## Proteins near TurboID-tagged IRF9 after 2 h of IFN-α2 in human MRC-5/hTERT lung fibroblasts

IRF9 is the DNA-binding subunit of ISGF3, the STAT1–STAT2–IRF9 complex that turns on interferon-stimulated genes after type I interferon binds its receptor. Serum-starved, hTERT-immortalized human lung fibroblasts stably expressing IRF9 fused to the TurboID biotin ligase were treated with IFN-α2 for 120 min. Biotin was added for the last 15 min, so proteins within roughly 35 nm of the bait were biotinylated and then captured on streptavidin beads. These captures were compared with cells expressing TurboID fused to GFP alone under the same treatment, which marks background labelling.

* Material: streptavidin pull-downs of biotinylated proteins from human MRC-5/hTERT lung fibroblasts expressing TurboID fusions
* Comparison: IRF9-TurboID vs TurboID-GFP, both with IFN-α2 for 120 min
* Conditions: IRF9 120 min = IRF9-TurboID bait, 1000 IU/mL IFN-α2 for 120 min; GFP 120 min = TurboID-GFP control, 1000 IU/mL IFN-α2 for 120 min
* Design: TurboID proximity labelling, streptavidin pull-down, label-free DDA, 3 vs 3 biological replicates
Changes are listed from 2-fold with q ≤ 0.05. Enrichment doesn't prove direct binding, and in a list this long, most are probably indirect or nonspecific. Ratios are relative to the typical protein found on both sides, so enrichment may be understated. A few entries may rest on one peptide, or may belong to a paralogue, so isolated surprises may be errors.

Of 1728 proteins tested, 336 were enriched.

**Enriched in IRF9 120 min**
* PHF21A PHD finger protein 21A  100×, 3/3 agree
* MED1 Mediator of RNA polymerase II transcription subunit 1  31×, 3/3 agree
* ERCC5 DNA excision repair protein ERCC-5  29×, 3/3 agree
* ATRX Transcriptional regulator ATRX  29×, 3/3 agree
* BMS1 Ribosome biogenesis protein BMS1 homolog  25×, 3/3 agree
* NCOR2 Nuclear receptor corepressor 2  20×, 3/3 agree
* CNOT1 CCR4-NOT transcription complex subunit 1  20×, 3/3 agree
* CWC27 Spliceosome-associated protein CWC27 homolog  18×, 3/3 agree
* RNMT mRNA cap guanine-N(7) methyltransferase  17×, 3/3 agree
* SP100 Nuclear autoantigen Sp-100  17×, 3/3 agree
* FOSL2 Fos-related antigen 2  16×, 3/3 agree
* AFF4 AF4/FMR2 family member 4  16×, 3/3 agree
* TEX10 Testis-expressed protein 10  16×, 3/3 agree
* HDGF Hepatoma-derived growth factor  15×, 3/3 agree
* ZC3H4 Zinc finger CCCH domain-containing protein 4  14×, 3/3 agree
* PPP4R3A Serine/threonine-protein phosphatase 4 regulatory subunit 3A  13×, 2/2 agree
* MACROH2A1 Core histone macro-H2A.1  12×, 3/3 agree
* ALDH1B1 Aldehyde dehydrogenase X, mitochondrial  12×, 3/3 agree
* TCEAL3 Transcription elongation factor A protein-like 3  12×, 3/3 agree
* IPO8 Importin-8  12×, 3/3 agree
* SNW1 SNW domain-containing protein 1  12×, 3/3 agree
* UTP14A U3 small nucleolar RNA-associated protein 14 homolog A  11×, 3/3 agree
* PFN1 Profilin-1  11×, 2/2 agree
* MTA2 Metastasis-associated protein MTA2  11×, 3/3 agree
* CBX3 Chromobox protein homolog 3  11×, 3/3 agree
* IK Protein Red  11×, 3/3 agree
* PDCD4 Programmed cell death protein 4  11×, 3/3 agree
* NIPBL Nipped-B-like protein  11×, 3/3 agree
* ZNF384 Zinc finger protein 384  11×, 3/3 agree
* ELOA Elongin-A  10×, 3/3 agree
* NFIX Nuclear factor 1 X-type  10×, 3/3 agree
* PHF3 PHD finger protein 3  9.9×, 3/3 agree
* MCCC1 Methylcrotonoyl-CoA carboxylase subunit alpha, mitochondrial  9.9×, 3/3 agree
* RBM10 RNA-binding protein 10  9.9×, 3/3 agree
* GIGYF1 GRB10-interacting GYF protein 1  9.8×, 3/3 agree
* STAT2 Signal transducer and activator of transcription 2  9.5×, 3/3 agree
* NSRP1 Nuclear speckle splicing regulatory protein 1  9.4×, 3/3 agree
* NAV3 Neuron navigator 3  9.2×, 3/3 agree
* PCYT1A Choline-phosphate cytidylyltransferase A  9×, 3/3 agree
* HDAC2 Histone deacetylase 2  9×, 3/3 agree
* NELFE Negative elongation factor E  8.8×, 3/3 agree
* TXNL1 Thioredoxin-like protein 1  8.6×, 3/3 agree
* SRSF11 Serine/arginine-rich splicing factor 11  8.3×, 3/3 agree
* TPR Nucleoprotein TPR  8×, 3/3 agree
* PRCC Proline-rich protein PRCC  8×, 3/3 agree
* CFDP1 Craniofacial development protein 1  7.6×, 3/3 agree
* NUMA1 Nuclear mitotic apparatus protein 1  7.6×, 3/3 agree
* PRPF31 U4/U6 small nuclear ribonucleoprotein Prp31  7.5×, 3/3 agree
* ZNF148 Zinc finger protein 148  7.5×, 3/3 agree
* BRD4 Bromodomain-containing protein 4  7.1×, 3/3 agree
* NAB1 NGFI-A-binding protein 1  7×, 3/3 agree
* TEX2 Testis-expressed protein 2  6.8×, 3/3 agree
* ZNF280D Zinc finger protein 280D  6.8×, 3/3 agree
* CEBPB CCAAT/enhancer-binding protein beta  6.8×, 3/3 agree
* POGZ Pogo transposable element with ZNF domain  6.6×, 3/3 agree
* EIF4E2 Eukaryotic translation initiation factor 4E type 2  6.6×, 3/3 agree
* AHCTF1 Protein ELYS  6.5×, 3/3 agree
* GPATCH8 G patch domain-containing protein 8  6.4×, 3/3 agree
* SF3B6 Splicing factor 3B subunit 6  6.4×, 3/3 agree
* THOC2 THO complex subunit 2  6.4×, 3/3 agree
* ZEB2 Zinc finger E-box-binding homeobox 2  6.3×, 3/3 agree
* NCOR1 Nuclear receptor corepressor 1  6.3×, 3/3 agree
* POP4 Ribonuclease P protein subunit p29  6.3×, 3/3 agree
* KPNA4 Importin subunit alpha-3  6.2×, 3/3 agree
* MGA MAX gene-associated protein  6.1×, 3/3 agree
* PC Pyruvate carboxylase, mitochondrial  6.1×, 3/3 agree
* CDKN1B Cyclin-dependent kinase inhibitor 1B  6×, 3/3 agree
* ZNF318 Zinc finger protein 318  5.8×, 3/3 agree
* JUND Transcription factor JunD  5.7×, 3/3 agree
* CHD4 Chromodomain-helicase-DNA-binding protein 4  5.7×, 3/3 agree
* WDR70 WD repeat-containing protein 70  5.7×, 3/3 agree
* SBNO1 Protein strawberry notch homolog 1  5.6×, 3/3 agree
* SCAF8 SR-related and CTD-associated factor 8  5.6×, 3/3 agree
* SRRM2 Serine/arginine repetitive matrix protein 2  5.6×, 3/3 agree
* SUMO1 Small ubiquitin-related modifier 1  5.6×, 3/3 agree
* BOD1L1 Biorientation of chromosomes in cell division protein 1-like 1  5.6×, 3/3 agree
* XRN2 5'-3' exoribonuclease 2  5.4×, 3/3 agree
* PHAX Phosphorylated adapter RNA export protein  5.4×, 3/3 agree
* BUD13 BUD13 homolog  5.4×, 3/3 agree
* ACIN1 Apoptotic chromatin condensation inducer in the nucleus  5.4×, 3/3 agree
* DHX15 ATP-dependent RNA helicase DHX15  5.4×, 3/3 agree
* GATAD2B Transcriptional repressor p66-beta  5.4×, 3/3 agree
* HCFC1 Host cell factor 1  5.3×, 3/3 agree
* TOX4 TOX high mobility group box family member 4  5.3×, 3/3 agree
* GTF2I General transcription factor II-I  5.1×, 3/3 agree
* PPME1 Protein phosphatase methylesterase 1  5.1×, 3/3 agree
* DIDO1 Death-inducer obliterator 1  5.1×, 3/3 agree
* RBBP4 Histone-binding protein RBBP4  5×, 3/3 agree
* RECQL ATP-dependent DNA helicase Q1  5×, 3/3 agree
* NOP58 Nucleolar protein 58  5×, 3/3 agree
* GIGYF2 GRB10-interacting GYF protein 2  5×, 3/3 agree
* ZFP91 E3 ubiquitin-protein ligase ZFP91  5×, 3/3 agree
* PUF60 Poly(U)-binding-splicing factor PUF60  5×, 3/3 agree
* U2SURP U2 snRNP-associated SURP motif-containing protein  4.9×, 3/3 agree
* CSNK2A1 Casein kinase II subunit alpha  4.9×, 3/3 agree
* SART3 Spliceosome associated factor 3, U4/U6 recycling protein  4.8×, 3/3 agree
* NCOA2 Nuclear receptor coactivator 2  4.7×, 3/3 agree
* COTL1 Coactosin-like protein  4.7×, 3/3 agree
* SART1 U4/U6.U5 tri-snRNP-associated protein 1  4.6×, 3/3 agree
* PPP1R10 Serine/threonine-protein phosphatase 1 regulatory subunit 10  4.6×, 3/3 agree
* NCL Nucleolin  4.4×, 3/3 agree
* TCOF1 Treacle protein  4.3×, 3/3 agree
* RBM17 Splicing factor 45  4.3×, 3/3 agree
* NUDT21 Cleavage and polyadenylation specificity factor subunit 5  4.2×, 3/3 agree
* FOXO3 Forkhead box protein O3  4.2×, 3/3 agree
* DHX38 Pre-mRNA-splicing factor ATP-dependent RNA helicase PRP16  4.2×, 3/3 agree
* SON Protein SON  4.2×, 3/3 agree
* SMAP Small acidic protein  4.1×, 3/3 agree
* PSME3IP1 PSME3-interacting protein  4×, 3/3 agree
* TOP2B DNA topoisomerase 2-beta  4×, 3/3 agree
* SNRNP200 U5 small nuclear ribonucleoprotein 200 kDa helicase  4×, 3/3 agree
* CCAR2 Cell cycle and apoptosis regulator protein 2  3.9×, 3/3 agree
* YAP1 Transcriptional coactivator YAP1  3.9×, 3/3 agree
* RPRD2 Regulation of nuclear pre-mRNA domain-containing protein 2  3.8×, 3/3 agree
* FIP1L1 Pre-mRNA 3'-end-processing factor FIP1  3.8×, 3/3 agree
* NPM1 Nucleophosmin  3.8×, 3/3 agree
* PARP1 Poly [ADP-ribose] polymerase 1  3.8×, 3/3 agree
* HP1BP3 Heterochromatin protein 1-binding protein 3  3.7×, 3/3 agree
* TMPO Lamina-associated polypeptide 2, isoforms beta/gamma  3.7×, 3/3 agree
* FAM50A Protein FAM50A  3.7×, 3/3 agree
* DDX46 Probable ATP-dependent RNA helicase DDX46  3.5×, 3/3 agree
* CHAMP1 Chromosome alignment-maintaining phosphoprotein 1  3.5×, 3/3 agree
* RBMX2 RNA-binding motif protein, X-linked 2  3.5×, 3/3 agree
* STAT1 Signal transducer and activator of transcription 1-alpha/beta  3.5×, 3/3 agree
* NOP56 Nucleolar protein 56  3.4×, 3/3 agree
* CCT5 T-complex protein 1 subunit epsilon  3.3×, 3/3 agree
* OGT UDP-N-acetylglucosamine--peptide N-acetylglucosaminyltransferase 110 kDa subunit  3.3×, 3/3 agree
* KDM3B Lysine-specific demethylase 3B  3.3×, 3/3 agree
* PCNP PEST proteolytic signal-containing nuclear protein  3.2×, 3/3 agree
* JMJD1C Probable JmjC domain-containing histone demethylation protein 2C  3.2×, 3/3 agree
* NUP50 Nuclear pore complex protein Nup50  3.2×, 3/3 agree
* BCLAF1 Bcl-2-associated transcription factor 1  3.2×, 3/3 agree
* WRNIP1 ATPase WRNIP1  3.2×, 3/3 agree
* TAF7 Transcription initiation factor TFIID subunit 7  3.1×, 3/3 agree
* RBBP6 E3 ubiquitin-protein ligase RBBP6  3.1×, 3/3 agree
* TRIM28 Transcription intermediary factor 1-beta  3.1×, 3/3 agree
* SF3A1 Splicing factor 3A subunit 1  3.1×, 3/3 agree
* SF3B1 Splicing factor 3B subunit 1  3×, 3/3 agree
* PRPS1 Ribose-phosphate pyrophosphokinase 1  3×, 3/3 agree
* RBM25 RNA-binding protein 25  3×, 3/3 agree
* DDX42 ATP-dependent RNA helicase DDX42  3×, 3/3 agree
* PTBP1 Polypyrimidine tract-binding protein 1  3×, 3/3 agree
* KPNA3 Importin subunit alpha-4  3×, 3/3 agree
* CDK13 Cyclin-dependent kinase 13  2.9×, 3/3 agree
* TNS1 Tensin-1  2.9×, 3/3 agree
* MLH1 DNA mismatch repair protein Mlh1  2.9×, 3/3 agree
* H4C1 Histone H4  2.8×, 3/3 agree
* TBC1D31 TBC1 domain family member 31  2.8×, 3/3 agree
* CHERP Calcium homeostasis endoplasmic reticulum protein  2.8×, 3/3 agree
* MRE11 Double-strand break repair protein MRE11  2.7×, 3/3 agree
* SYMPK Symplekin  2.7×, 3/3 agree
* GTF2A2 Transcription initiation factor IIA subunit 2  2.6×, 3/3 agree
* HNRNPU Heterogeneous nuclear ribonucleoprotein U  2.6×, 3/3 agree
* IARS1 Isoleucine--tRNA ligase, cytoplasmic  2.5×, 3/3 agree
* SNRPD1 Small nuclear ribonucleoprotein Sm D1  2.5×, 3/3 agree
* SNRPD2 Small nuclear ribonucleoprotein Sm D2  2.5×, 3/3 agree
* RPL19 Large ribosomal subunit protein eL19  2.4×, 3/3 agree
* NUP153 Nuclear pore complex protein Nup153  2.3×, 3/3 agree
* PRPF40A Pre-mRNA-processing factor 40 homolog A  2.3×, 3/3 agree
* SUMO2 Small ubiquitin-related modifier 2  2.3×, 3/3 agree
* ZNF281 Zinc finger protein 281  2.3×, 3/3 agree
* SAFB Scaffold attachment factor B1  2.2×, 3/3 agree
* RPL11 Large ribosomal subunit protein uL5  2.1×, 3/3 agree
* SLC16A3 Monocarboxylate transporter 4  2.1×, 3/3 agree
* SF3B2 Splicing factor 3B subunit 2  2.1×, 3/3 agree
* XRCC5 X-ray repair cross-complementing protein 5  2.1×, 3/3 agree
* THRAP3 Thyroid hormone receptor-associated protein 3  2.1×, 3/3 agree
* PRDX6 Peroxiredoxin-6  2.1×, 3/3 agree

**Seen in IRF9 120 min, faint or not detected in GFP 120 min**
* IRF9 Interferon regulatory factor 9  3/3 replicates
* SMARCC2 SWI/SNF complex subunit SMARCC2  3/3 replicates
* BPTF Nucleosome-remodeling factor subunit BPTF  3/3 replicates
* ZNF292 Zinc finger protein 292  3/3 replicates
* ZNF174 Zinc finger protein 174  3/3 replicates
* MECP2 Methyl-CpG-binding protein 2  3/3 replicates
* AHDC1 Transcription factor Gibbin  3/3 replicates
* BNC2 Zinc finger protein basonuclin-2  3/3 replicates
* EPC2 Enhancer of polycomb homolog 2  3/3 replicates
* MKI67 Proliferation marker protein Ki-67  3/3 replicates
* PRR12 Proline-rich protein 12  3/3 replicates
* MIDEAS Mitotic deacetylase-associated SANT domain protein  3/3 replicates
* SPEN Msx2-interacting protein  3/3 replicates
* ARID5B AT-rich interactive domain-containing protein 5B  3/3 replicates
* SETD2 Histone-lysine N-methyltransferase SETD2  3/3 replicates
* HMGB1 High mobility group protein B1  3/3 replicates
* ZNF629 Zinc finger protein 629  3/3 replicates
* GNL2 Nucleolar GTP-binding protein 2  3/3 replicates
* GLYR1 Cytokine-like nuclear factor N-PAC  3/3 replicates
* BCL9L B-cell CLL/lymphoma 9-like protein  3/3 replicates
* ARGLU1 Arginine and glutamate-rich protein 1  3/3 replicates
* MTA1 Metastasis-associated protein MTA1  3/3 replicates
* BACC1 BPTF-associated chromatin complex component 1  3/3 replicates
* CIC Protein capicua homolog  3/3 replicates
* PPIL1 Peptidyl-prolyl cis-trans isomerase-like 1  3/3 replicates
* CREBBP CREB-binding protein  3/3 replicates
* UBR5 E3 ubiquitin-protein ligase UBR5  3/3 replicates
* RAI1 Retinoic acid-induced protein 1  3/3 replicates
* ZNF512B Zinc finger protein 512B  3/3 replicates
* DMAP1 DNA methyltransferase 1-associated protein 1  3/3 replicates
* ZMYM4 Zinc finger MYM-type protein 4  3/3 replicates
* MBD2 Methyl-CpG-binding domain protein 2  3/3 replicates
* LARP7 La-related protein 7  3/3 replicates
* KMT2A Histone-lysine N-methyltransferase 2A  3/3 replicates
* WAPL Wings apart-like protein homolog  3/3 replicates
* ZNF609 Zinc finger protein 609  3/3 replicates
* ERH Enhancer of rudimentary homolog  3/3 replicates
* EHMT1 Histone-lysine N-methyltransferase EHMT1  3/3 replicates
* ING3 Inhibitor of growth protein 3  3/3 replicates
* ATF2 Cyclic AMP-dependent transcription factor ATF-2  3/3 replicates
* TAF6L TAF6-like RNA polymerase II p300/CBP-associated factor-associated factor 65 kDa subunit 6L  3/3 replicates
* UBN1 Ubinuclein-1  3/3 replicates
* BAZ1B Tyrosine-protein kinase BAZ1B  3/3 replicates
* SRFBP1 Serum response factor-binding protein 1  3/3 replicates
* MEF2D Myocyte-specific enhancer factor 2D  3/3 replicates
* ATXN1 Ataxin-1  3/3 replicates
* TRIM33 E3 ubiquitin-protein ligase TRIM33  3/3 replicates
* NFRKB Nuclear factor related to kappa-B-binding protein  3/3 replicates
* TAF6 Transcription initiation factor TFIID subunit 6  3/3 replicates
* PCK2 Phosphoenolpyruvate carboxykinase [GTP], mitochondrial  3/3 replicates
* HMGA1 High mobility group protein HMG-I/HMG-Y  3/3 replicates
* NACC1 Nucleus accumbens-associated protein 1  3/3 replicates
* ERCC6 Chimeric ERCC6-PGBD3 protein  3/3 replicates
* MRPS31 Small ribosomal subunit protein mS31  3/3 replicates
* MDC1 Mediator of DNA damage checkpoint protein 1  3/3 replicates
* H2AC18 Histone H2A type 2-A  3/3 replicates
* HDGFL2 Hepatoma-derived growth factor-related protein 2  3/3 replicates
* GPS2 G protein pathway suppressor 2  3/3 replicates
* PTCD3 Small ribosomal subunit protein mS39  3/3 replicates
* CDK11B Cyclin-dependent kinase 11B  3/3 replicates
* WBP11 WW domain-binding protein 11  3/3 replicates
* ZBTB10 Zinc finger and BTB domain-containing protein 10  3/3 replicates
* PHF14 PHD finger protein 14  3/3 replicates
* ACTL6A Actin-like protein 6A  3/3 replicates
* SMARCA4 SWI/SNF-related matrix-associated actin-dependent regulator of chromatin subfamily A member 4  3/3 replicates
* CHD6 Chromodomain-helicase-DNA-binding protein 6  3/3 replicates
* ARL6IP4 ADP-ribosylation factor-like protein 6-interacting protein 4  3/3 replicates
* TAF5L TAF5-like RNA polymerase II p300/CBP-associated factor-associated factor 65 kDa subunit 5L  3/3 replicates
* BCOR BCL-6 corepressor  3/3 replicates
* ZFHX3 Zinc finger homeobox protein 3  3/3 replicates
* GTF2F1 General transcription factor IIF subunit 1  3/3 replicates
* HMGA2 High mobility group protein HMGI-C  3/3 replicates
* ORC3 Origin recognition complex subunit 3  3/3 replicates
* CHD8 Chromodomain-helicase-DNA-binding protein 8  3/3 replicates
* RNF169 E3 ubiquitin-protein ligase RNF169  3/3 replicates
* ZNF362 Zinc finger protein 362  3/3 replicates
* SUGP1 SURP and G-patch domain-containing protein 1  3/3 replicates
* HIC1 Hypermethylated in cancer 1 protein  3/3 replicates
* LEMD3 Inner nuclear membrane protein Man1  3/3 replicates
* HIRA Protein HIRA  3/3 replicates
* ZHX3 Zinc fingers and homeoboxes protein 3  3/3 replicates
* FNBP4 Formin-binding protein 4  3/3 replicates
* TEAD3 Transcriptional enhancer factor TEF-5  3/3 replicates
* FOXP1 Forkhead box protein P1  3/3 replicates
* PBRM1 Protein polybromo-1  3/3 replicates
* SOX9 Transcription factor SOX-9  3/3 replicates
* ZBTB33 Transcriptional regulator Kaiso  3/3 replicates
* JDP2 Jun dimerization protein 2  3/3 replicates
* XPC DNA repair protein complementing XP-C cells  3/3 replicates
* ARNT Aryl hydrocarbon receptor nuclear translocator  3/3 replicates
* NSD1 Histone-lysine N-methyltransferase, H3 lysine-36 specific  3/3 replicates
* RNPS1 RNA-binding protein with serine-rich domain 1  3/3 replicates
* MFAP1 Microfibrillar-associated protein 1  3/3 replicates
* RING1 E3 ubiquitin-protein ligase RING1  3/3 replicates
* EPC1 Enhancer of polycomb homolog 1  3/3 replicates
* RIF1 Telomere-associated protein RIF1  3/3 replicates
* PPL Periplakin  3/3 replicates
* SCAF11 Protein SCAF11  3/3 replicates
* STEEP1 STING ER exit protein  3/3 replicates
* SMARCE1 SWI/SNF-related matrix-associated actin-dependent regulator of chromatin subfamily E member 1  3/3 replicates
* ZMYND8 MYND-type zinc finger-containing chromatin reader ZMYND8  3/3 replicates
* CSNK2B Casein kinase II subunit beta  3/3 replicates
* UBTF Nucleolar transcription factor 1  3/3 replicates
* ZBTB38 Zinc finger and BTB domain-containing protein 38  3/3 replicates
* LIN54 Protein lin-54 homolog  3/3 replicates
* LRRC42 Leucine-rich repeat-containing protein 42  3/3 replicates
* BAZ2B Bromodomain adjacent to zinc finger domain protein 2B  3/3 replicates
* RCOR3 REST corepressor 3  3/3 replicates
* LEO1 RNA polymerase-associated protein LEO1  3/3 replicates
* PHF2 Lysine-specific demethylase PHF2  3/3 replicates
* ATF7IP Activating transcription factor 7-interacting protein 1  3/3 replicates
* TSHZ3 Teashirt homolog 3  3/3 replicates
* ZNF703 Zinc finger protein 703  3/3 replicates
* CSNK2A2 Casein kinase II subunit alpha'  3/3 replicates
* ARID2 AT-rich interactive domain-containing protein 2  3/3 replicates
* GABPA GA-binding protein alpha chain  3/3 replicates
* RNF113A E3 ubiquitin-protein ligase RNF113A  3/3 replicates
* KNOP1 Lysine-rich nucleolar protein 1  3/3 replicates
* RFX7 DNA-binding protein RFX7  3/3 replicates
* HCFC2 Host cell factor 2  3/3 replicates
* HEXIM1 Protein HEXIM1  3/3 replicates
* VEZF1 Vascular endothelial zinc finger 1  3/3 replicates
* ARID4B AT-rich interactive domain-containing protein 4B  3/3 replicates
* SIN3A Paired amphipathic helix protein Sin3a  3/3 replicates
* GLS Glutaminase kidney isoform, mitochondrial  3/3 replicates
* ZNF618 Zinc finger protein 618  3/3 replicates
* ZNF217 Zinc finger protein 217  3/3 replicates
* HTATSF1 17S U2 SnRNP complex component HTATSF1  3/3 replicates
* AFF1 AF4/FMR2 family member 1  3/3 replicates
* GTF2E2 Transcription initiation factor IIE subunit beta  3/3 replicates
* ANKRD11 Ankyrin repeat domain-containing protein 11  3/3 replicates
* PSIP1 PC4 and SFRS1-interacting protein  3/3 replicates
* KAT5 Histone acetyltransferase KAT5  3/3 replicates
* REV3L DNA polymerase zeta catalytic subunit  3/3 replicates
* CBX5 Chromobox protein homolog 5  3/3 replicates
* LIG3 DNA ligase 3  3/3 replicates
* GMEB1 Glucocorticoid modulatory element-binding protein 1  3/3 replicates
* GTF2E1 General transcription factor IIE subunit 1  3/3 replicates
* C1orf52 UPF0690 protein C1orf52  3/3 replicates
* BEND3 BEN domain-containing protein 3  3/3 replicates
* YY1 Transcriptional repressor protein YY1  3/3 replicates
* EP300 Histone acetyltransferase p300  3/3 replicates
* SLC4A1AP Kanadaptin  3/3 replicates
* SETX Probable helicase senataxin  3/3 replicates
* ELF2 ETS-related transcription factor Elf-2  3/3 replicates
* ZNF532 Zinc finger protein 532  3/3 replicates
* PHC3 Polyhomeotic-like protein 3  3/3 replicates
* U2AF2 Splicing factor U2AF 65 kDa subunit  3/3 replicates
* GPALPP1 GPALPP motifs-containing protein 1  3/3 replicates
* HMGXB4 HMG domain-containing protein 4  3/3 replicates
* ATF7 Cyclic AMP-dependent transcription factor ATF-7  3/3 replicates
* ZCCHC17 Zinc finger CCHC domain-containing protein 17  3/3 replicates
* DNAJC10 DnaJ homolog subfamily C member 10  3/3 replicates
* MED12 Mediator of RNA polymerase II transcription subunit 12  3/3 replicates
* KDM6A Lysine-specific demethylase 6A  3/3 replicates
* MAX Protein max  3/3 replicates
* PLEKHA2 Pleckstrin homology domain-containing family A member 2  3/3 replicates
* RBM12 RNA-binding protein 12  3/3 replicates
* MSH6 DNA mismatch repair protein Msh6  3/3 replicates
* GTF3C1 General transcription factor 3C polypeptide 1  3/3 replicates
* POP1 Ribonucleases P/MRP protein subunit POP1  3/3 replicates
* LRWD1 Leucine-rich repeat and WD repeat-containing protein 1  3/3 replicates
* MPHOSPH10 U3 small nucleolar ribonucleoprotein protein MPP10  3/3 replicates
* RBM15 RNA-binding protein 15  3/3 replicates
* ERICH1 Glutamate-rich protein 1  3/3 replicates
* RPA2 Replication protein A 32 kDa subunit  3/3 replicates
* RSBN1L Lysine-specific demethylase RSBN1L  3/3 replicates
* WDR5 WD repeat-containing protein 5  3/3 replicates

The enriched proteins are mostly nuclear chromatin and transcription regulators, including MED1, NCOR2, EP300, MTA2, CBX3, BPTF and SMARCC2, together with the CCR4-NOT scaffold CNOT1. Because the GFP control was not targeted to the nucleus, part of this enrichment may reflect the nuclear location of IRF9 in general rather than specific neighbours.